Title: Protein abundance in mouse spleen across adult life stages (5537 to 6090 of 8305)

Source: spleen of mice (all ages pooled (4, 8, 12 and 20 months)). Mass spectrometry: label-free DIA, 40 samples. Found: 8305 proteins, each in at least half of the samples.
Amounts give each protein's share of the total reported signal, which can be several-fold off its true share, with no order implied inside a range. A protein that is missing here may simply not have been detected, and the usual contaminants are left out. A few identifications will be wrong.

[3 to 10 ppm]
5730455P16Rik (RIKEN cDNA 5730455P16 gene); Aasdhppt (L-aminoadipate-semialdehyde dehydrogenase-phosphopantetheinyl transferase); Abcc4 (ATP-binding cassette sub-family C member 4); Abcg1 (ATP-binding cassette sub-family G member 1); Abhd5 (1-acylglycerol-3-phosphate O-acyltransferase ABHD5); Accs (1-aminocyclopropane-1-carboxylate synthase-like protein 1); Actr6 (Actin-related protein 6); Adam9 (Disintegrin and metalloproteinase domain-containing protein 9); Adprm (Manganese-dependent ADP-ribose/CDP-alcohol diphosphatase); Aebp1 (Adipocyte enhancer-binding protein 1); Afg2b (ATPase family gene 2 protein homolog B); Aftph (Aftiphilin); Agap1 (Arf-GAP with GTPase, ANK repeat and PH domain-containing protein 1); Agrn (Agrin); Akap10 (A-kinase anchor protein 10, mitochondrial); Akap11 (A kinase (PRKA) anchor protein 11); Akr1c12 (Aldo-keto reductase a); Akr1c14 (3-alpha-hydroxysteroid dehydrogenase type 1).
Akt1s1 (Proline-rich AKT1 substrate 1); Aldh3a1 (Aldehyde dehydrogenase, dimeric NADP-preferring); Alg1 (Chitobiosyldiphosphodolichol beta-mannosyltransferase); Alg10b (Dol-P-Glc:Glc(2)Man(9)GlcNAc(2)-PP-Dol alpha-1,2-glucosyltransferase); Alg12 (Dol-P-Man:Man(7)GlcNAc(2)-PP-Dol alpha-1,6-mannosyltransferase); Alg3 (Dol-P-Man:Man(5)GlcNAc(2)-PP-Dol alpha-1,3-mannosyltransferase); Amph (Amphiphysin); Anapc7 (Anaphase-promoting complex subunit 7); Ankrd54 (Ankyrin repeat domain-containing protein 54); Ankzf1 (tRNA endonuclease ANKZF1); Ap5b1 (AP-5 complex subunit beta-1); Ap5m1 (AP-5 complex subunit mu-1); Apom (Apolipoprotein M); Arhgap35 (Rho GTPase-activating protein 35); Arhgef11 (Rho guanine nucleotide exchange factor (GEF) 11); Arid2 (AT-rich interactive domain-containing protein 2); Arid4a (AT-rich interactive domain-containing protein 4A); Arl6ip6 (ADP-ribosylation factor-like protein 6-interacting protein 6).
Armcx3 (Armadillo repeat-containing X-linked protein 3); Armh3 (Armadillo-like helical domain-containing protein 3); Arnt (Aryl hydrocarbon receptor nuclear translocator); Ascc3 (Activating signal cointegrator 1 complex subunit 3); Ash1l (Histone-lysine N-methyltransferase ASH1L); Atf7 (Cyclic AMP-dependent transcription factor ATF-7); Atf7ip (Activating transcription factor 7-interacting protein 1); Atg4a (Cysteine protease ATG4A); Atp11b (Phospholipid-transporting ATPase IF); Atp12a (Potassium-transporting ATPase alpha chain 2); Atp1a3 (Sodium/potassium-transporting ATPase subunit alpha-3); Atpaf2 (ATP synthase mitochondrial F1 complex assembly factor 2); Atxn7l3b (Ataxin-7-like protein 3B); AW551984 (Expressed sequence AW551984); Bcr (Breakpoint cluster region protein); Bet1 (BET1 homolog); Birc2 (Baculoviral IAP repeat-containing protein 2); Bola3 (BolA-like protein 3).
Brd3 (Bromodomain-containing protein 3); Brd7 (Bromodomain-containing protein 7); Brd8 (Bromodomain-containing protein 8); Brpf1 (Peregrin); Btla (B- and T-lymphocyte attenuator); C2cd5 (C2 domain-containing protein 5); C5ar1 (C5a anaphylatoxin chemotactic receptor 1); C6 (Complement component C6); Cadps (Calcium-dependent secretion activator 1); Calcrl (Calcitonin gene-related peptide type 1 receptor); Camk4 (Calcium/calmodulin-dependent protein kinase type IV); Cand2 (Cullin-associated NEDD8-dissociated protein 2); Cant1 (Soluble calcium-activated nucleotidase 1); Cap2 (Adenylyl cyclase-associated protein 2); Carmil2 (Capping protein, Arp2/3 and myosin-I linker protein 2); Casp9 (Caspase-9); Cbr2 (Carbonyl reductase [NADPH] 2); Ccdc90b (Coiled-coil domain-containing protein 90B, mitochondrial).
Ccl19 (C-C motif chemokine 19); Ccnt1 (Cyclin-T1); Cd3d (T-cell surface glycoprotein CD3 delta chain); Cd40 (Tumor necrosis factor receptor superfamily member 5); Cdan1 (Codanin-1); Cdc26 (Anaphase-promoting complex subunit CDC26); Cdc34 (Ubiquitin-conjugating enzyme E2 R1); Cdk19 (Cyclin-dependent kinase 19); Cdkal1 (Threonylcarbamoyladenosine tRNA methylthiotransferase); Cdyl (Chromodomain Y-like protein); Cenpe (Centromere-associated protein E); Cep135 (Centrosomal protein of 135 kDa); Cep192 (Centrosomal protein 192); Cep250 (Centrosome-associated protein CEP250); Cep55 (Centrosomal protein of 55 kDa); Cep76 (Centrosomal protein of 76 kDa); Cers5 (Ceramide synthase 5); Champ1 (Chromosome alignment-maintaining phosphoprotein 1).
Chd1l (Chromodomain-helicase-DNA-binding protein 1-like); Chd3 (DNA helicase); Chdh (Choline dehydrogenase, mitochondrial); Chi3l1 (Chitinase-3-like protein 1); Chuk (Inhibitor of nuclear factor kappa-B kinase subunit alpha); Ciao2a (Cytosolic iron-sulfur assembly component 2A); Cib1 (Calcium and integrin-binding protein 1); Cic (Protein capicua homolog); Ciz1 (CDKN1A-interacting zinc finger protein 1); Ckm (Creatine kinase M-type); Clip2 (CAP-Gly domain-containing linker protein 2); Clk3 (Dual specificity protein kinase CLK3); Clpb (Mitochondrial disaggregase); Cmc2 (COX assembly mitochondrial protein 2 homolog); Cmc4 (Cx9C motif-containing protein 4); Cmss1 (Protein CMSS1); Cmtm4 (CKLF-like MARVEL transmembrane domain-containing protein 4); Colec12 (Collectin-12).
Cox15 (Heme A synthase COX15); Crlf2 (Cytokine receptor-like factor 2); Crtc1 (CREB-regulated transcription coactivator 1); Cstf2t (Cleavage stimulation factor subunit 2 tau variant); Ctc1 (CST complex subunit CTC1); Ctdnep1 (CTD nuclear envelope phosphatase 1); Ctdspl2 (CTD small phosphatase-like protein 2); Ctsw (Cathepsin W); Ctu1 (Cytoplasmic tRNA 2-thiolation protein 1); Cux1 (Homeobox protein cut-like 1); Cwc25 (Pre-mRNA-splicing factor CWC25 homolog); Cxcr4 (C-X-C chemokine receptor type 4); Cyp27a1 (Sterol 26-hydroxylase, mitochondrial); Cyp2d22 (Cytochrome P450); Dab2 (Disabled homolog 2); Dap (Death-associated protein 1); Dcaf11 (DDB1- and CUL4-associated factor 11); Dcaf5 (DDB1- and CUL4-associated factor 5).
Dcakd (Dephospho-CoA kinase domain-containing protein); Dcp1b (mRNA-decapping enzyme 1B); Dctpp1 (dCTP pyrophosphatase 1); Ddhd1 (Phospholipase DDHD1); Ddx31 (ATP-dependent DNA helicase DDX31); Ddx49 (Probable ATP-dependent RNA helicase DDX49); Ddx52 (Probable ATP-dependent RNA helicase DDX52); Deptor (DEP domain-containing mTOR-interacting protein); Dgcr8 (Microprocessor complex subunit DGCR8); Dhodh (Dihydroorotate dehydrogenase (quinone), mitochondrial); Dimt1 (Dimethyladenosine transferase); Dmxl2 (DmX-like protein 2); Dnajc5 (DnaJ homolog subfamily C member 5); Dpep1 (Dipeptidase 1); Dph1 (2-(3-amino-3-carboxypropyl)histidine synthase subunit 1); Dph7 (Diphthine methyltransferase); Dym (Dymeclin); E2f4 (Transcription factor E2F4).
Ebf1 (Transcription factor COE1); Ece1 (Endothelin-converting enzyme 1); Egfr (Epidermal growth factor receptor); Egln1 (Egl nine homolog 1); Ehmt1 (Histone-lysine N-methyltransferase EHMT1); Eif4ebp2 (Eukaryotic translation initiation factor 4E-binding protein 2); Eln (Elastin); Epn2 (Epsin-2); Ercc2 (General transcription and DNA repair factor IIH helicase subunit XPD); Ercc3 (General transcription and DNA repair factor IIH helicase/translocase subunit XPB); Ercc4 (DNA repair endonuclease XPF); Erg28 (Ergosterol biosynthetic protein 28 homolog); Ergic2 (Endoplasmic reticulum-Golgi intermediate compartment protein 2); Erlec1 (Endoplasmic reticulum lectin 1); Etnk1 (Ethanolamine kinase 1); Exoc6b (Exocyst complex component 6B); Eya3 (Protein phosphatase EYA3); Fam241a (Uncharacterized protein FAM241A).
Fanci (Fanconi anemia group I protein homolog); Fbxl8 (F-box/LRR-repeat protein 8); Fbxo30 (F-box only protein 30); Fbxw8 (F-box/WD repeat-containing protein 8); Fcmr (Immunoglobulin mu Fc receptor); Fdx2 (Ferredoxin-2, mitochondrial); Fgf1 (Fibroblast growth factor 1); Fibp (Acidic fibroblast growth factor intracellular-binding protein); Fkbp10 (Peptidyl-prolyl cis-trans isomerase FKBP10); Fkbp7 (Peptidyl-prolyl cis-trans isomerase FKBP7); Fkbp9 (Peptidyl-prolyl cis-trans isomerase FKBP9); Fmo1 (Flavin-containing monooxygenase 1); Fmo2 (Dimethylaniline monooxygenase [N-oxide-forming] 2); Folh1 (Glutamate carboxypeptidase 2); Foxred1 (FAD-dependent oxidoreductase domain-containing protein 1); Fpr1 (fMet-Leu-Phe receptor); Ftsj1 (tRNA (cytidine(32)/guanosine(34)-2'-O)-methyltransferase); Gab1 (GRB2-associated-binding protein 1).
Galnt3 (Polypeptide N-acetylgalactosaminyltransferase 3); Gatc (Glutamyl-tRNA(Gln) amidotransferase subunit C, mitochondrial); Gcc1 (GRIP and coiled-coil domain-containing protein 1); Gdpd1 (Lysophospholipase D GDPD1); Glcci1 (Glucocorticoid-induced transcript 1 protein); Gle1 (mRNA export factor GLE1); Gpatch11 (G patch domain-containing protein 11); Gpatch8 (G patch domain-containing protein 8); Gpm6a (Neuronal membrane glycoprotein M6-a); Gpr183 (G-protein coupled receptor 183); Gpsm1 (G-protein-signaling modulator 1); Gpx7 (Glutathione peroxidase 7); Gramd1b (Protein Aster-B); Gtf2e2 (General transcription factor IIE subunit 2); Gtf2h4 (General transcription factor IIH subunit 4); Gtf3c2 (General transcription factor 3C polypeptide 2); Gtpbp2 (GTP-binding protein 2); Haus6 (HAUS augmin-like complex, subunit 6).
Haus8 (HAUS augmin-like complex subunit 8); Hdac3 (Histone deacetylase 3); Heatr5a (HEAT repeat-containing protein 5A); Herc1 (HECT and RLD domain-containing E3 ubiquitin protein ligase family member 1); Hps5 (BLOC-2 complex member HPS5); Hspa12b (Heat shock 70 kDa protein 12B); Hspa1a (Heat shock 70 kDa protein 1A); Hus1 (Checkpoint protein HUS1); Hyal1 (Hyaluronidase-1); Hykk (Hydroxylysine kinase); Icoslg (ICOS ligand); Ifit3 (Interferon-induced protein with tetratricopeptide repeats 3); Ighv1-82 (Immunoglobulin heavy variable 1-82); Ighv11-1 (Immunoglobulin heavy variable 11-1); Iglc3 (Ig lambda-3 chain C region); Il3ra (Interleukin-3 receptor subunit alpha); Il4r (Interleukin-4 receptor subunit alpha); Ino80 (Chromatin-remodeling ATPase INO80).
Inpp4a (Inositol polyphosphate-4-phosphatase type I A); Inpp4b (Type II inositol 3,4-bisphosphate 4-phosphatase); Inppl1 (Phosphatidylinositol 3,4,5-trisphosphate 5-phosphatase 2); Ipo13 (Importin-13); Irag1 (Inositol 1,4,5-triphosphate receptor associated 1); Irf2bp1 (Interferon regulatory factor 2-binding protein 1); Isoc2b (Isochorismatase domain-containing protein 2B); Itgb2l (Integrin beta-2-like protein); Itih3 (Inter-alpha-trypsin inhibitor heavy chain H3); Itprid2 (Protein ITPRID2); Jak2 (Tyrosine-protein kinase JAK2); Kctd10 (BTB/POZ domain-containing adapter for CUL3-mediated RhoA degradation protein 3); Khnyn (Protein KHNYN); Kif11 (Kinesin-like protein KIF11); Kifbp (KIF-binding protein); Klhl9 (Kelch-like protein 9); Klk1 (Kallikrein-1); Klkb1 (Plasma kallikrein).
Kmt2d (Histone-lysine N-methyltransferase 2D); Kptn (KICSTOR complex protein kaptin); Kxd1 (KxDL motif-containing protein 1); Lama5 (Laminin subunit alpha-5); Lamb1 (Laminin subunit beta-1); Ldlrap1 (Low density lipoprotein receptor adapter protein 1); Lgals7 (Galectin-7); Lifr (Leukemia inhibitory factor receptor); Lman2l (VIP36-like protein); Lmbrd2 (G-protein coupled receptor-associated protein LMBRD2); Lpin1 (Phosphatidate phosphatase LPIN1); Ltc4s (Leukotriene C4 synthase); Ltv1 (Protein LTV1 homolog); Luzp1 (Leucine zipper protein 1); Lyst (Lysosomal-trafficking regulator); Mad2l1bp (MAD2L1-binding protein); Malsu1 (Mitochondrial assembly of ribosomal large subunit protein 1); Man1a2 (Mannosyl-oligosaccharide 1,2-alpha-mannosidase IB).
Map3k2 (Mitogen-activated protein kinase kinase kinase 2); Mbl2 (Mannose-binding protein C); Mbp (Myelin basic protein); Med1 (Mediator of RNA polymerase II transcription subunit 1); Med16 (Mediator of RNA polymerase II transcription subunit 16); Med22 (Mediator of RNA polymerase II transcription subunit 22); Med27 (Mediator of RNA polymerase II transcription subunit 27); Med30 (Mediator of RNA polymerase II transcription subunit 30); Mettl9 (Protein-L-histidine N-pros-methyltransferase); Mib1 (E3 ubiquitin-protein ligase MIB1); Mitd1 (MIT domain-containing protein 1); Mkln1 (Muskelin); Mlf2 (Myeloid leukemia factor 2); Mlst8 (Target of rapamycin complex subunit LST8); Mlycd (Malonyl-CoA decarboxylase, mitochondrial); Mmgt1 (ER membrane protein complex subunit 5); Mnat1 (CDK-activating kinase assembly factor MAT1); Morf4l2 (Mortality factor 4-like protein 2).
Mrpl32 (Large ribosomal subunit protein bL32m); Mrpl35 (Large ribosomal subunit protein bL35m); Mrps11 (Small ribosomal subunit protein uS11m); Msl1 (Male-specific lethal 1 homolog); Msmo1 (Methylsterol monooxygenase 1); Mt1 (Metallothionein-1); Mt2 (Metallothionein-2); Mthfd2 (Bifunctional methylenetetrahydrofolate dehydrogenase/cyclohydrolase, mitochondrial); Mtmr9 (Myotubularin-related protein 9); Mtus1 (Microtubule-associated tumor suppressor 1 homolog); Mvk (Mevalonate kinase); Myh6 (Myosin-6); Myl4 (Myosin light chain 4); Naa16 (N-alpha-acetyltransferase 16, NatA auxiliary subunit); Naa38 (N-alpha-acetyltransferase 38, NatC auxiliary subunit); Nckipsd (NCK-interacting protein with SH3 domain); Nde1 (Nuclear distribution protein nudE homolog 1); Nemp1 (Nuclear envelope integral membrane protein 1).
Neu1 (Sialidase-1); Neu3 (Sialidase-3); Nfxl1 (Nuclear transcription factor, X-box-binding-like 1); Ninj1 (Ninjurin-1); Nktr (NK-tumor recognition protein); Nol8 (Nucleolar protein 8); Nop53 (Ribosome biogenesis protein NOP53); Npnt (Nephronectin); Nr2c2 (Nuclear receptor subfamily 2 group C member 2); Nr2c2ap (Nuclear receptor 2C2-associated protein); Nr2f2 (COUP transcription factor 2); Nsmce4a (Non-structural maintenance of chromosomes element 4); Ntaq1 (Protein N-terminal glutamine amidohydrolase); Nudt8 (Mitochondrial coenzyme A diphosphatase NUDT8); Nufip2 (FMR1-interacting protein NUFIP2); Oasl1 (2'-5'-oligoadenylate synthase-like protein 1); Ogg1 (N-glycosylase/DNA lyase); Ogn (Mimecan).
Olfm4 (Olfactomedin-4); Orai1 (Calcium release-activated calcium channel protein 1); Ormdl3 (ORM1-like protein 3); Osbpl10 (Oxysterol-binding protein-related protein 10); Osbpl5 (Oxysterol-binding protein-related protein 5); Osbpl7 (Oxysterol-binding protein); Pars2 (Probable proline--tRNA ligase, mitochondrial); Pbxip1 (Pre-B-cell leukemia transcription factor-interacting protein 1); Pcf11 (Pre-mRNA cleavage complex 2 protein Pcf11); Pcmtd1 (Protein-L-isoaspartate O-methyltransferase domain-containing protein 1); Pcp4 (Calmodulin regulator protein PCP4); Pdk2 ([Pyruvate dehydrogenase (acetyl-transferring)] kinase isozyme 2, mitochondrial); Pex5 (Peroxisomal targeting signal 1 receptor); Pgs1 (CDP-diacylglycerol--glycerol-3-phosphate 3-phosphatidyltransferase, mitochondrial); Phaf1 (Phagosome assembly factor 1); Phf14 (PHD finger protein 14); Pigb (GPI alpha-1,2-mannosyltransferase 3); Pigq (Phosphatidylinositol N-acetylglucosaminyltransferase subunit Q).
Pik3ca (Phosphatidylinositol 4,5-bisphosphate 3-kinase catalytic subunit alpha isoform); Pitpnm2 (Membrane-associated phosphatidylinositol transfer protein 2); Plaur (Urokinase plasminogen activator surface receptor); Plcb2 (1-phosphatidylinositol 4,5-bisphosphate phosphodiesterase beta-2); Plin4 (Perilipin-4); Poc5 (Centrosomal protein POC5); Polr1a (DNA-directed RNA polymerase I subunit RPA1); Polr1b (DNA-directed RNA polymerase I subunit RPA2); Polr1d (DNA-directed RNA polymerases I and III subunit RPAC2); Polr2j (DNA-directed RNA polymerase II subunit RPB11); Polr3c (DNA-directed RNA polymerase III subunit RPC3); Pop7 (Ribonuclease P protein subunit p20); Ppan (Suppressor of SWI4 1 homolog); Ppcdc (Phosphopantothenoylcysteine decarboxylase); Pram1 (PML-RARA-regulated adapter molecule 1); Prkch (Protein kinase C eta type); Prkrip1 (PRKR-interacting protein 1); Proc (Vitamin K-dependent protein C).
Prps1l1 (Ribose-phosphate diphosphokinase); Ptdss2 (Phosphatidylserine synthase 2); Ptpn22 (Tyrosine-protein phosphatase non-receptor type 22); Pwwp3a (PWWP domain-containing DNA repair factor 3A); Pxdn (Peroxidasin homolog); Pygo2 (Pygopus 2); Q5EBG8 (Uncharacterized protein C1orf50 homolog); Q8C708 (Transmembrane protein C16orf54 homolog); Qpctl (Glutaminyl-peptide cyclotransferase-like protein); R3hdm1 (R3H domain-containing 1); Rab12 (Ras-related protein Rab-12); Rab24 (Ras-related protein Rab-24); Rab2b (Ras-related protein Rab-2B); Rab3a (Ras-related protein Rab-3A); Rabepk (Rab9 effector protein with kelch motifs); Ramac (RNA guanine-N7 methyltransferase activating subunit); Rasal1 (RasGAP-activating-like protein 1); Rassf4 (Ras association domain-containing protein 4).
Rbl2 (Retinoblastoma-like protein 2); Rbm12b1 (RNA-binding protein 12B-A); Rbm15b (Putative RNA-binding protein 15B); Rbm19 (Probable RNA-binding protein 19); Rbm47 (RNA-binding protein 47); Rbsn (Rabenosyn-5); Rchy1 (RING finger and CHY zinc finger domain-containing protein 1); Rere (Arginine-glutamic acid dipeptide repeats protein); Retreg2 (Reticulophagy regulator 2); Rex1bd (Required for excision 1-B domain-containing protein); Rflnb (Refilin-B); Rgs18 (Regulator of G-protein signaling 18); Rhob (Rho-related GTP-binding protein RhoB); Rilpl1 (RILP-like protein 1); Riox1 (Ribosomal oxygenase 1); Ripk2 (Receptor-interacting serine/threonine-protein kinase 2); Rmc1 (Regulator of MON1-CCZ1 complex); Rnase1 (Ribonuclease pancreatic).
Rnf135 (E3 ubiquitin-protein ligase RNF135); Robo2 (Roundabout homolog 2); Rogdi (Protein rogdi homolog); Rpap1 (RNA polymerase II-associated protein 1); Rps6kb2 (Ribosomal protein S6 kinase beta-2); Rrm2b (Ribonucleoside-diphosphate reductase subunit M2 B); Rrp36 (Ribosomal RNA processing protein 36 homolog); Rsad2 (S-adenosylmethionine-dependent nucleotide dehydratase RSAD2); Rsrc1 (Serine/Arginine-related protein 53); Rusf1 (RUS family member 1); Rwdd4 (RWD domain-containing protein 4); Rxrb (Retinoic acid receptor RXR-beta); S100a1 (Protein S100-A1); Saraf (Store-operated calcium entry-associated regulatory factor); Sbf2 (Myotubularin-related protein 13); Scaf1 (Splicing factor, arginine/serine-rich 19); Scd1 (Acyl-CoA desaturase 1); Scnm1 (Sodium channel modifier 1).
Scoc (Short coiled-coil protein); Sdad1 (Protein SDA1 homolog); Sdf2 (Stromal cell-derived factor 2); Sec61g (Protein transport protein Sec61 subunit gamma); Senp1 (Sentrin-specific protease 1); Septin3 (Neuronal-specific septin-3); Serpinb2 (Plasminogen activator inhibitor 2, macrophage); Sgf29 (SAGA-associated factor 29); Sgk3 (Serine/threonine-protein kinase Sgk3); Shcbp1 (SHC SH2 domain-binding protein 1); Siglec12 (Sialic acid-binding Ig-like lectin 12); Sin3b (Paired amphipathic helix protein Sin3b); Sirt1 (NAD-dependent protein deacetylase sirtuin-1); Sit1 (Signaling threshold-regulating transmembrane adapter 1); Sla (Src-like-adapter); Slamf7 (SLAM family member 7); Slc25a15 (Mitochondrial ornithine transporter 1); Slc25a45 (Solute carrier family 25 member 45).
Slc30a1 (Proton-coupled zinc antiporter SLC30A1); Slc30a6 (Zinc transporter 6); Slc38a7 (Sodium-coupled neutral amino acid transporter 7); Slc39a11 (Zinc transporter ZIP11); Slc50a1 (Sugar transporter SWEET1); Slc6a6 (Sodium- and chloride-dependent taurine transporter); Slc7a8 (Large neutral amino acids transporter small subunit 2); Slc8a1 (Sodium/calcium exchanger 1); Slc9a6 (Sodium/hydrogen exchanger 6); Slc9a7 (Sodium/hydrogen exchanger 7); Slfn2 (Schlafen family member 2); Slu7 (Pre-mRNA-splicing factor SLU7); Slx9 (Ribosome biogenesis protein SLX9 homolog); Smad4 (Mothers against decapentaplegic homolog 4); Smg8 (Nonsense-mediated mRNA decay factor SMG8); Sncg (Gamma-synuclein); Snrk (SNF-related serine/threonine-protein kinase); Snx7 (Sorting nexin-7).
Snx8 (Sorting nexin-8); Sp2 (Transcription factor Sp2); Sparc (SPARC); Spart (Spartin); Specc1 (Cytospin-B); Spg11 (Spatacsin); Sphk1 (Sphingosine kinase 1); Spryd3 (SPRY domain-containing 3); Ssbp3 (Single-stranded DNA-binding protein 3); Stambpl1 (AMSH-like protease); Stau1 (Double-stranded RNA-binding protein Staufen homolog 1); Stk11ip (Serine/threonine-protein kinase 11-interacting protein); Ston1 (Stonin-1); Stx2 (Syntaxin-2); Sult2a8 (Sulfotransferase 2A8); Sumf1 (Formylglycine-generating enzyme); Supt7l (STAGA complex 65 subunit gamma); Suv39h1 (Histone-lysine N-methyltransferase SUV39H1).
Tab1 (TGF-beta-activated kinase 1 and MAP3K7-binding protein 1); Taf4 (TATA-box-binding protein-associated factor 4); Taf5l (TAF5-like RNA polymerase II p300/CBP-associated factor-associated factor 65 kDa subunit 5L); Taf6l (TAF6-like RNA polymerase II p300/CBP-associated factor-associated factor 65 kDa subunit 6L); Tarbp2 (RISC-loading complex subunit TARBP2); Tasor (Protein TASOR); Tbc1d24 (TBC1 domain family member 24); Tbc1d4 (TBC1 domain family member 4); Tbck (TBC domain-containing protein kinase-like protein); Tcf25 (Ribosome quality control complex subunit TCF25); Tdrd7 (Tudor domain-containing protein 7); Tespa1 (Protein TESPA1); Tgfbr2 (TGF-beta receptor type-2); Tgfbr3 (Transforming growth factor beta receptor type 3); Tgoln1 (Trans-Golgi network integral membrane protein 1); Thada (tRNA (32-2'-O)-methyltransferase regulator THADA); Thap11 (THAP domain-containing protein 11); Thoc7 (THO complex subunit 7 homolog).
Timeless (Protein timeless homolog); Timm22 (Mitochondrial import inner membrane translocase subunit Tim22); Tinf2 (TERF1-interacting nuclear factor 2); Tlr2 (Toll-like receptor 2); Tlr7 (Toll-like receptor 7); Tmed1 (Transmembrane emp24 domain-containing protein 1); Tmem106a (Transmembrane protein 106A); Tmem126b (Complex I assembly factor TMEM126B, mitochondrial); Tmem147 (BOS complex subunit TMEM147); Tmem165 (Putative divalent cation/proton antiporter TMEM165); Tmem209 (Transmembrane protein 209); Tmsb10 (Thymosin beta-10); Tmtc3 (Protein O-mannosyl-transferase TMTC3); Tnip2 (TNFAIP3-interacting protein 2); Tnrc6b (Trinucleotide repeat-containing gene 6B protein); Topbp1 (DNA topoisomerase 2-binding protein 1); Tor2a (Torsin-2A); Tpcn1 (Two pore calcium channel protein 1).
Tpmt (Thiopurine S-methyltransferase); Tppp3 (Tubulin polymerization-promoting protein family member 3); Traf5 (TNF receptor-associated factor 5); Traf6 (TNF receptor-associated factor 6); Tram2 (Translocating chain-associated membrane protein 2); Trim30a (Tripartite motif-containing protein 30A); Trip11 (Thyroid hormone receptor interactor 11); Trip6 (Thyroid receptor-interacting protein 6); Tsc2 (Tuberin); Tsen15 (tRNA-splicing endonuclease subunit Sen15); Tsen54 (tRNA-splicing endonuclease subunit Sen54); Tspan15 (Tetraspanin-15); Tspan33 (Tetraspanin-33); Tstd3 (Thiosulfate sulfurtransferase/rhodanese-like domain-containing protein 3); Ttc27 (Tetratricopeptide repeat protein 27); Ttc33 (Tetratricopeptide repeat protein 33); Ttc4 (Tetratricopeptide repeat protein 4); Tubb3 (Tubulin beta-3 chain).
Tubgcp4 (Gamma-tubulin complex component 4); Tubgcp5 (Gamma-tubulin complex component 5); Tulp3 (Tubby-related protein 3); Tyk2 (Non-receptor tyrosine-protein kinase TYK2); Ubap1 (Ubiquitin-associated protein 1); Ube2s (Ubiquitin-conjugating enzyme E2 S); Ubl3 (Ubiquitin-like protein 3); Ubr1 (E3 ubiquitin-protein ligase UBR1); Uevld (Ubiquitin-conjugating enzyme E2 variant 3); Uimc1 (BRCA1-A complex subunit RAP80); Unc119 (Protein unc-119 homolog A); Unk (RING finger protein unkempt homolog); Uqcc2 (Ubiquinol-cytochrome c reductase complex assembly factor 2); Usb1 (U6 snRNA phosphodiesterase 1); Usp12 (Ubiquitin carboxyl-terminal hydrolase 12); Utp3 (Something about silencing protein 10); Uvssa (UV-stimulated scaffold protein A); Uxt (Protein UXT).
Vps37a (Vacuolar protein sorting-associated protein 37A); Vps50 (Syndetin); Wdfy2 (WD repeat and FYVE domain-containing protein 2); Wdfy3 (WD repeat and FYVE domain-containing protein 3); Wdr6 (tRNA (34-2'-O)-methyltransferase regulator WDR6); Wdr73 (Integrator complex assembly factor WDR73); Wdr76 (WD repeat-containing protein 76); Wdr83 (WD repeat domain-containing protein 83); Whr1 (Winged helix repair factor 1); Wipi1 (WD repeat domain phosphoinositide-interacting protein 1); Wls (Protein wntless homolog); Wwp2 (NEDD4-like E3 ubiquitin-protein ligase WWP2); Xpnpep3 (Xaa-Pro aminopeptidase 3); Xxylt1 (Xyloside xylosyltransferase 1); Yap1 (Transcriptional coactivator YAP1); Yars2 (Tyrosine--tRNA ligase, mitochondrial); Yeats4 (YEATS domain-containing protein 4); Yif1a (Protein YIF1A).
Yod1 (Ubiquitin thioesterase OTU1); Ypel5 (Protein yippee-like 5); Yrdc (Threonylcarbamoyl-AMP synthase); Zdhhc13 (Palmitoyltransferase ZDHHC13); Zdhhc5 (Palmitoyltransferase ZDHHC5); Zfand1 (AN1-type zinc finger protein 1); Zfp36l2 (mRNA decay activator protein ZFP36L2); Zfp869 (Zinc finger protein 869); Zfyve1 (Zinc finger FYVE domain-containing protein 1); Zhx2 (Zinc fingers and homeoboxes protein 2); Znf131 (Zinc finger protein 131); Znf346 (Zinc finger protein 346); Znf787 (Zinc finger protein 787); Zwint (Outer kinetochore KNL1 complex subunit ZWINT).